== SCO3484 (Secreted sugar-binding protein) in Streptomyces coelicolor ==

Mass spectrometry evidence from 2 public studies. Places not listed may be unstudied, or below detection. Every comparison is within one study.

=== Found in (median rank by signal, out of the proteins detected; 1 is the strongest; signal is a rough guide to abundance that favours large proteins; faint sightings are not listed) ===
cultured cells | rank 170 of 2000 (2 studies, 26 to 310)

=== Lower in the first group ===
strain 2H1A vs wild type [Streptomyces coelicolor colonies grown on SFM agar]: 8.2× (n=3)
strain 8H1B vs wild type [Streptomyces coelicolor colonies grown on SFM agar]: 2.6× (n=3)
strain 9H1A vs wild type [Streptomyces coelicolor colonies grown on SFM agar]: 12× (n=3)
strain 9H1B vs wild type [Streptomyces coelicolor colonies grown on SFM agar]: 4.1× (n=3)
atrA overexpression vs empty vector, both in scbA deletion strain, 27 h [Streptomyces coelicolor A3(2) scbA deletion strains grown on solid 79NG medium]: 1.9× (n=3)